# Chlamydomonas reinhardtii CHLRE_13g603250v5 Tbc2 translation factor, chloroplastic

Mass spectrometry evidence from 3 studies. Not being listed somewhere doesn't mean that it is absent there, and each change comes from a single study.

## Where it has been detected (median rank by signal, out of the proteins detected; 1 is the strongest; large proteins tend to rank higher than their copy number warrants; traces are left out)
- cultured cells: #7300 of 11000 (1 study)

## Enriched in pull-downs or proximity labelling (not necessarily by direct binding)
- anti-HA pull-downs from Chlamydomonas reinhardtii cells | HA-tagged uL5 pull-down (chloramphenicol) vs untagged control pull-down | quantified only in uL5 chloramphenicol (n=3)
- anti-HA pull-downs from Chlamydomonas reinhardtii cells | HA-tagged uS3 pull-down (chloramphenicol) vs wild-type untagged control pull-down | quantified only in uS3 chloramphenicol (n=3)
- anti-HA pull-downs of plastid ribosomes (uL5c-HA) from Chlamydomonas reinhardtii CC-1690 cells vs anti-HA pull-downs from Chlamydomonas reinhardtii CC-1690 cells without HA-tagged protein | uL5c-HA pull-down vs untagged control, both at 25 °C | quantified only in L5-HA 25C (n=3)